**Phosphosite changes in human MM.1S myeloma cells after 18 nM carfilzomib for 24 hours (1 to 170 of 341)**

MM.1S is a human multiple myeloma cell line, a cancer of antibody-secreting plasma cells. Carfilzomib is an irreversible proteasome inhibitor used to treat myeloma. These cells were exposed to 18 nM carfilzomib or to DMSO vehicle for 24 hours, and phosphopeptides were enriched and compared using SILAC labelling.

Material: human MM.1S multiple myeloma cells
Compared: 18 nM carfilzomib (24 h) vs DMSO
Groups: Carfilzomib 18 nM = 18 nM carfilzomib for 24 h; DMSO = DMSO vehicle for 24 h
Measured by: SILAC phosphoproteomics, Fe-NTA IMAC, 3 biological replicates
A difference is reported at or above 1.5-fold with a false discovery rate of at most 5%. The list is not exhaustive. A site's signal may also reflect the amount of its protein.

Of 4126 phosphorylation sites tested, 276 were higher and 65 lower in “Carfilzomib 18 nM” than in “DMSO”.

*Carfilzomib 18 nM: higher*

| gene | residue | protein id | name | factor |
| --- | --- | --- | --- | --- |
| AHNAK | S216 | Q09666 | Neuroblast differentiation-associated protein AHNAK | 96-fold |
| AHNAK | S93 | Q09666 | Neuroblast differentiation-associated protein AHNAK | 72-fold |
| HNRNPA1 | S91 | P09651 | Heterogeneous nuclear ribonucleoprotein A1 | 63-fold |
| HNRNPA3 | S112 | P51991 | Heterogeneous nuclear ribonucleoprotein A3 | 55-fold |
| AHNAK | S5763 | Q09666 | Neuroblast differentiation-associated protein AHNAK | 53-fold |
| SQSTM1 | S24 | Q13501 | Sequestosome-1 | 47-fold |
| FAM65B | S21 | F5H029 | Protein FAM65B | 45-fold |
| ACIN1 | T976 | Q9UKV3 | Apoptotic chromatin condensation inducer in the nucleus | 44-fold |
| DBN1 | S142 | Q16643 | Drebrin | 43-fold |
| LIMD2 | S29 | Q9BT23 | LIM domain-containing protein 2 | 42-fold |
| TCOF1 | S419 | Q13428 | Treacle protein | 40-fold |
| HNRNPA1 | T103 | P09651 | Heterogeneous nuclear ribonucleoprotein A1 | 39-fold |
| EIF5B | S186 | A0A087WUT6 | Eukaryotic translation initiation factor 5B | 39-fold |
| NOLC1 | S132 | Q14978 | Nucleolar and coiled-body phosphoprotein 1 | 38-fold |
| HNRNPA2B1 | S102 | P22626 | Heterogeneous nuclear ribonucleoproteins A2/B1 | 38-fold |
| CIAPIN1 | T136 | Q6FI81 | Anamorsin | 37-fold |
| ACIN1 | S328 | Q9UKV3 | Apoptotic chromatin condensation inducer in the nucleus | 37-fold |
| SUB1 | S12 | P53999 | Activated RNA polymerase II transcriptional coactivator p15 | 34-fold |
| FLNA | S1533 | P21333 | Filamin-A | 34-fold |
| SUB1 | S9 | P53999 | Activated RNA polymerase II transcriptional coactivator p15 | 34-fold |
| DDX39A | S185 | O00148 | ATP-dependent RNA helicase DDX39A | 33-fold |
| SUB1 | S58 | P53999 | Activated RNA polymerase II transcriptional coactivator p15 | 33-fold |
| DCUN1D1 | S7 | Q96GG9 | DCN1-like protein 1 | 32-fold |
| SND1 | S781 | Q7KZF4 | Staphylococcal nuclease domain-containing protein 1 | 31-fold |
| AHNAK | S135 | Q09666 | Neuroblast differentiation-associated protein AHNAK | 31-fold |
| FGD3 | S547 | Q5JSP0 | FYVE, RhoGEF and PH domain-containing protein 3 | 29-fold |
| KHSRP | S274 | Q92945 | Far upstream element-binding protein 2 | 29-fold |
| ESYT1 | S860 | Q9BSJ8 | Extended synaptotagmin-1 | 29-fold |
| LRMP | S1358 | A0A1B0GU45 | Lymphoid-restricted membrane protein | 29-fold |
| MTDH | S415 | Q86UE4 | Protein LYRIC | 28-fold |
| SQSTM1 | S152 | Q13501 | Sequestosome-1 | 28-fold |
| HMGB1 | S100 | P09429 | High mobility group protein B1 | 28-fold |
| LRMP | T1274 | A0A1B0GU45 | Lymphoid-restricted membrane protein | 28-fold |
| NSUN2 | T276 | Q08J23 | RNA cytosine C(5)-methyltransferase NSUN2 | 27-fold |
| AKAP13 | S1750 | Q12802 | A-kinase anchor protein 13 | 27-fold |
| SON | S1952 | P18583 | Protein SON | 27-fold |
| PTPN6 | S160 | P29350 | Tyrosine-protein phosphatase non-receptor type 6 | 26-fold |
| RCSD1 | S333 | Q6JBY9 | CapZ-interacting protein | 26-fold |
| NOLC1 | S83 | Q14978 | Nucleolar and coiled-body phosphoprotein 1 | 25-fold |
| ANP32E | S62 | Q9BTT0 | Acidic leucine-rich nuclear phosphoprotein 32 family member E | 25-fold |
| HNRNPA1 | S142 | P09651 | Heterogeneous nuclear ribonucleoprotein A1 | 24-fold |
| RPL34 | S68 | P49207 | Large ribosomal subunit protein eL34 | 24-fold |
| AHNAK | S177 | Q09666 | Neuroblast differentiation-associated protein AHNAK | 24-fold |
| LRMP | S1343 | A0A1B0GU45 | Lymphoid-restricted membrane protein | 23-fold |
| ACTA1 | T68 | P68133 | Actin, alpha skeletal muscle | 23-fold |
| HDGFL2 | S240 | Q7Z4V5 | Hepatoma-derived growth factor-related protein 2 | 23-fold |
| APBB1IP | S526 | Q7Z5R6 | Amyloid beta A4 precursor protein-binding family B member 1-interacting protein | 22-fold |
| AHNAK | S5780 | Q09666 | Neuroblast differentiation-associated protein AHNAK | 22-fold |
| GAGE12I | T40 | P0CL82 | G antigen 12I | 22-fold |
| AHNAK | S210 | Q09666 | Neuroblast differentiation-associated protein AHNAK | 21-fold |
| AHNAK | S5110 | Q09666 | Neuroblast differentiation-associated protein AHNAK | 21-fold |
| SUB1 | S10 | P53999 | Activated RNA polymerase II transcriptional coactivator p15 | 20-fold |
| SPN | T341 | P16150 | Leukosialin | 20-fold |
| HSP90AB1 | S452 | P08238 | Heat shock protein HSP 90-beta | 20-fold |
| AHNAK | S212 | Q09666 | Neuroblast differentiation-associated protein AHNAK | 20-fold |
| RBBP6 | S772 | Q7Z6E9 | E3 ubiquitin-protein ligase RBBP6 | 20-fold |
| ESYT1 | S1034 | Q9BSJ8 | Extended synaptotagmin-1 | 20-fold |
| LRMP | S1269 | A0A1B0GU45 | Lymphoid-restricted membrane protein | 19-fold |
| CCT3 | S252 | P49368 | T-complex protein 1 subunit gamma | 19-fold |
| PTPN6 | S26 | P29350 | Tyrosine-protein phosphatase non-receptor type 6 | 19-fold |
| CORO7-PAM16 | S668 | A0A0A6YYL4 | Coronin | 19-fold |
| NUCKS1 | S144 | Q9H1E3 | Nuclear ubiquitous casein and cyclin-dependent kinase substrate 1 | 19-fold |
| HMOX1 | S229 | P09601 | Heme oxygenase 1 | 19-fold |
| NCL | S12 | C9JWL1 |  | 19-fold |
| SRSF2 | T29 | Q01130 | Serine/arginine-rich splicing factor 2 | 18-fold |
| NFKB2 | S222 | Q00653 | Nuclear factor NF-kappa-B p100 subunit | 18-fold |
| DOK3 | S330 | Q7L591 | Docking protein 3 | 18-fold |
| SQSTM1 | T269 | Q13501 | Sequestosome-1 | 18-fold |
| HNRNPDL | T178 | O14979 | Heterogeneous nuclear ribonucleoprotein D-like | 18-fold |
| STK24 | T190 | Q9Y6E0 | Serine/threonine-protein kinase 24 | 18-fold |
| SQSTM1 | S176 | Q13501 | Sequestosome-1 | 17-fold |
| PIH1D1 | S173 | Q9NWS0 | PIH1 domain-containing protein 1 | 17-fold |
| VIM | S420 | P08670 | Vimentin | 17-fold |
| SLAIN2 | S413 | Q9P270 | SLAIN motif-containing protein 2 | 17-fold |
| AHNAK | S559 | Q09666 | Neuroblast differentiation-associated protein AHNAK | 17-fold |
| LRMP | S1262 | A0A1B0GU45 | Lymphoid-restricted membrane protein | 17-fold |
| HNRNPM | S204 | P52272 | Heterogeneous nuclear ribonucleoprotein M | 17-fold |
| NCL | S42 | P19338 | Nucleolin | 16-fold |
| TOP1 | S2 | P11387 | DNA topoisomerase 1 | 16-fold |
| NCL | S460 | P19338 | Nucleolin | 16-fold |
| XRCC6 | S560 | P12956 | X-ray repair cross-complementing protein 6 | 16-fold |
| TUBB3 | S75 | Q13509 | Tubulin beta-3 chain | 16-fold |
| HSPB1 | S82 | P04792 | Heat shock protein beta-1 | 16-fold |
| SRSF2 | S204 | Q01130 | Serine/arginine-rich splicing factor 2 | 16-fold |
| MTOR | T1162 | P42345 | Serine/threonine-protein kinase mTOR | 16-fold |
| PPIL1 | S149 | Q9Y3C6 | Peptidyl-prolyl cis-trans isomerase-like 1 | 16-fold |
| AHNAK | S220 | Q09666 | Neuroblast differentiation-associated protein AHNAK | 16-fold |
| RPS8 | T130 | P62241 | Small ribosomal subunit protein eS8 | 16-fold |
| AARS1 | S555 | P49588 | Alanine--tRNA ligase, cytoplasmic | 15-fold |
| AHNAK | S4986 | Q09666 | Neuroblast differentiation-associated protein AHNAK | 15-fold |
| FMNL1 | S950 | O95466 | Formin-like protein 1 | 15-fold |
| AHNAK | S5841 | Q09666 | Neuroblast differentiation-associated protein AHNAK | 15-fold |
| MACF1 | S5912 | H3BPE1 | Microtubule-actin cross-linking factor 1, isoforms 1/2/3/5 | 15-fold |
| NOLC1 | T610 | Q14978 | Nucleolar and coiled-body phosphoprotein 1 | 15-fold |
| SUB1 | S11 | P53999 | Activated RNA polymerase II transcriptional coactivator p15 | 15-fold |
| GIPC1 | S68 | O14908 | PDZ domain-containing protein GIPC1 | 15-fold |
| DNAJB1 | S16 | P25685 | DnaJ homolog subfamily B member 1 | 15-fold |
| PTOV1 | S73 | Q86YD1 | Prostate tumor-overexpressed gene 1 protein | 15-fold |
| NCL | S28 | P19338 | Nucleolin | 14-fold |
| BAG3 | S289 | O95817 | BAG family molecular chaperone regulator 3 | 14-fold |
| DBI | S2 | P07108 | Acyl-CoA-binding protein | 14-fold |
| SRSF5 | S233 | Q13243 | Serine/arginine-rich splicing factor 5 | 14-fold |
| SQSTM1 | S366 | Q13501 | Sequestosome-1 | 14-fold |
| BICD1 | S570 | Q96G01 | Protein bicaudal D homolog 1 | 14-fold |
| PTBP1 | S459 | P26599 | Polypyrimidine tract-binding protein 1 | 14-fold |

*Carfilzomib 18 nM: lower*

| symbol | site | accession | protein | factor |
| --- | --- | --- | --- | --- |
| LBR | S167 | Q14739 | Delta(14)-sterol reductase LBR | 17-fold |
| SLCO4A1 | S43 | Q96BD0 | Solute carrier organic anion transporter family member 4A1 | 12-fold |
| SASH3 | S25 | O75995 | SAM and SH3 domain-containing protein 3 | 12-fold |
| TOR1AIP1 | S305 | Q5JTV8 | Torsin-1A-interacting protein 1 | 11-fold |
| MKI67 | S2505 | P46013 | Proliferation marker protein Ki-67 | 8.8-fold |
| SOAT1 | S8 | P35610 | Sterol O-acyltransferase 1 | 8.5-fold |
| LBR | S128 | Q14739 | Delta(14)-sterol reductase LBR | 8.4-fold |
| BAIAP2L1 | S331 | Q9UHR4 | BAR/IMD domain-containing adapter protein 2-like 1 | 8.4-fold |
| CDCA2 | S936 | Q69YH5 | Cell division cycle-associated protein 2 | 8.2-fold |
| HNRNPA2B1 | S259 | P22626 | Heterogeneous nuclear ribonucleoproteins A2/B1 | 8.1-fold |
| RSF1 | S397 | Q96T23 | Remodeling and spacing factor 1 | 7.6-fold |
| SAMHD1 | T592 | Q9Y3Z3 | Deoxynucleoside triphosphate triphosphohydrolase SAMHD1 | 7.6-fold |
| SRFBP1 | S203 | Q8NEF9 | Serum response factor-binding protein 1 | 7.4-fold |
| LIME1 | S70 | Q9H400 | Lck-interacting transmembrane adapter 1 | 7.4-fold |
| NPM1 | S254 | P06748 | Nucleophosmin | 7.2-fold |
| TOR1AIP1 | S143 | Q5JTV8 | Torsin-1A-interacting protein 1 | 7.1-fold |
| NCL | T99 | P19338 | Nucleolin | 6.9-fold |
| PKP2 | S82 | Q99959 | Plakophilin-2 | 6.9-fold |
| CDK1 | Y15 | P06493 | Cyclin-dependent kinase 1 | 6.3-fold |
| NUMA1 | T2000 | Q14980 | Nuclear mitotic apparatus protein 1 | 6-fold |
| FOXO3 | S253 | O43524 | Forkhead box protein O3 | 5.9-fold |
| TCOF1 | S906 | Q13428 | Treacle protein | 5.9-fold |
| MKI67 | S2528 | P46013 | Proliferation marker protein Ki-67 | 5.9-fold |
| TMPO | S385 | P42167 | Lamina-associated polypeptide 2, isoforms beta/gamma | 5.8-fold |
| MKI67 | T1764 | P46013 | Proliferation marker protein Ki-67 | 5.6-fold |
| DSP | S22 | P15924 | Desmoplakin | 5.5-fold |
| DDX21 | S71 | Q9NR30 | Nucleolar RNA helicase 2 | 5.3-fold |
| SASH3 | S26 | O75995 | SAM and SH3 domain-containing protein 3 | 5.2-fold |
| PKP2 | S151 | Q99959 | Plakophilin-2 | 5.2-fold |
| RBL1 | T369 | P28749 | Retinoblastoma-like protein 1 | 5.1-fold |
| EMD | S163 | P50402 | Emerin | 5-fold |
| MKI67 | S1071 | P46013 | Proliferation marker protein Ki-67 | 5-fold |
| RAD51AP1 | S19 and/or S21 | Q96B01 | RAD51-associated protein 1 | 5-fold |
| TACC3 | S71 | Q9Y6A5 | Transforming acidic coiled-coil-containing protein 3 | 5-fold |
| CDK14 | S78 | O94921 | Cyclin-dependent kinase 14 | 5-fold |
| UNG | S23 | P13051 | Uracil-DNA glycosylase | 4.8-fold |
| POLA1 | S209 | A0A087WU64 | DNA polymerase | 4.8-fold |
| LRRFIP1 | S16 | Q32MZ4 | Leucine-rich repeat flightless-interacting protein 1 | 4.8-fold |
| ORC2 | T226 | Q13416 | Origin recognition complex subunit 2 | 4.8-fold |
| LARP1 | S766 | Q6PKG0 | La-related protein 1 | 4.6-fold |
| CDK2 | Y15 | P24941 | Cyclin-dependent kinase 2 | 4.6-fold |
| SHROOM3 | S910 | Q8TF72 | Protein Shroom3 | 4.6-fold |
| FOXO3 | S294 | O43524 | Forkhead box protein O3 | 4.6-fold |
| TCF3 | S328 | A0A0A0MRB7 | Transcription factor E2-alpha | 4.4-fold |
| MYBBP1A | S1290 | Q9BQG0 | Myb-binding protein 1A | 4.4-fold |
| MDC1 | S376 | Q14676 | Mediator of DNA damage checkpoint protein 1 | 4.4-fold |
| LIME1 | S61 | Q9H400 | Lck-interacting transmembrane adapter 1 | 4.2-fold |
| NOP14 | S96 | P78316 | Nucleolar protein 14 | 4.2-fold |
| MCM4 | S3 | P33991 | DNA replication licensing factor MCM4 | 4.1-fold |
| MORC2 | S725 | Q9Y6X9 | ATPase MORC2 | 4.1-fold |
| ABL2 | S631 | P42684 | Tyrosine-protein kinase ABL2 | 4-fold |
| TMEM11 | S17 | P17152 | Transmembrane protein 11, mitochondrial | 4-fold |
| PICALM | S16 | Q13492 | Phosphatidylinositol-binding clathrin assembly protein | 4-fold |
| RANBP2 | S2510 | P49792 | E3 SUMO-protein ligase RanBP2 | 4-fold |
| DPYSL2 | T514 | Q16555 | Dihydropyrimidinase-related protein 2 | 4-fold |
| MSH6 | S137 | P52701 | DNA mismatch repair protein Msh6 | 3.9-fold |
| SASH3 | S142 | O75995 | SAM and SH3 domain-containing protein 3 | 3.9-fold |
| CDK3 | Y15 | Q00526 | Cyclin-dependent kinase 3 | 3.8-fold |
| GPS1 | T479 | Q13098 | COP9 signalosome complex subunit 1 | 3.8-fold |
| CHTF18 | S871 | Q8WVB6 | Chromosome transmission fidelity protein 18 homolog | 3.7-fold |
| HSH2D | S298 | Q96JZ2 | Hematopoietic SH2 domain-containing protein | 3.6-fold |
| SPTAN1 | S1031 | Q13813 | Spectrin alpha chain, non-erythrocytic 1 | 3.6-fold |
| MDC1 | S485 | Q14676 | Mediator of DNA damage checkpoint protein 1 | 3.6-fold |
| ISCU | S14 | Q9H1K1 | Iron-sulfur cluster assembly enzyme ISCU | 3.5-fold |
| FUNDC2 | S151 | Q9BWH2 | FUN14 domain-containing protein 2 | 3.5-fold |

Many sites that rise are on RNA-binding and splicing proteins, including hnRNP A1, A2/B1, A3 and H3, ACIN1, KHSRP, DDX39A and SRSF2, which fits the proposed link between proteasome inhibition and the spliceosome. Sites that fall include several on Ki-67 and the inhibitory Tyr15 of CDK1, in line with disturbed proliferation. At this dose some cells enter apoptosis, so part of the change may be caspase-dependent.